## Rat liver metabolites at day 10 of involution compared with day 10 of lactation

Maternal rat liver grows during pregnancy and lactation and regresses by involution after lactation ends. This comparison sets liver from female rats ten days into involution against liver taken on day 10 of lactation. Metabolites were measured by reversed-phase LC-MS in positive ion mode.

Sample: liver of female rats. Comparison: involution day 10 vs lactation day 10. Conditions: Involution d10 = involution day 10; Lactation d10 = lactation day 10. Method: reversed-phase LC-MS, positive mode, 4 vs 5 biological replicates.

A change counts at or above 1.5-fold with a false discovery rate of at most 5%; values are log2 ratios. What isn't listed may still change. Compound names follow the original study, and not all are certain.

Of 142 compounds tested, 4 were higher and 8 lower in “Involution d10” than in “Lactation d10”.

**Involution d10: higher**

| molecule | log2 fold change |
| --- | --- |
| Threonine | +1.3 |
| CAR 3:0 | +1.1 |
| Guanidoacetic acid | +0.8 |
| Uric acid | +0.6 |

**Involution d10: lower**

| metabolite | log2 fold change |
| --- | --- |
| gamma-Glutamyl peptide | -3.3 |
| Homocitrulline | -1.5 |
| Methionine sulfoxide | -1.3 |
| Spermidine | -1.0 |
| LPC 14:0 | -1.0 |
| N-Myristoylethanolamine | -1.0 |
| 4-Aminobenzoic acid | -0.9 |
| Proline | -0.6 |

The largest difference is a generic gamma-glutamyl peptide feature, which is much higher in the lactating liver. Spermidine and methionine sulfoxide are also higher during lactation, and uric acid and threonine are higher at involution day 10.